== F-box and WD-40 domain protein 28 (Fbxw28) in Mus musculus [E9Q8A4] ==

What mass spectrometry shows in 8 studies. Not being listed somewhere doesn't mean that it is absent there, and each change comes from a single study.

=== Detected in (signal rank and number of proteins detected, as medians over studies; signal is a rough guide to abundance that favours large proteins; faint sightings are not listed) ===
MII oocytes — no. 56 of 1800 (2 studies, 53 to 59)
full-grown oocytes — no. 160 of 4200 (1 study)
oocytes — no. 450 of 1800 (4 studies, 84 to 1000)
mini-oocytes — no. 1500 of 6000 (1 study)
oocytes and preimplantation embryos — no. 1200 of 2600 (1 study)

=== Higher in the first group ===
postnatal day 10 vs day 5, in oocytes isolated from mouse ovaries: 2.8-fold (n=6)
postnatal day 15 vs day 10, in oocytes isolated from mouse ovaries: 2-fold (n=6)

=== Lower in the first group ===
4F mini-oocytes (day 21) vs in vivo fully grown oocytes, in oocyte-like cells (mini-oocytes) induced in culture from mouse embryonic stem cells vs fully grown oocytes collected from ovaries of mice: 17-fold (n=3)
8F mini-oocytes (day 21) vs in vivo fully grown oocytes, in oocyte-like cells (mini-oocytes) induced in culture from mouse embryonic stem cells vs fully grown oocytes collected from ovaries of mice: 16-fold (n=3)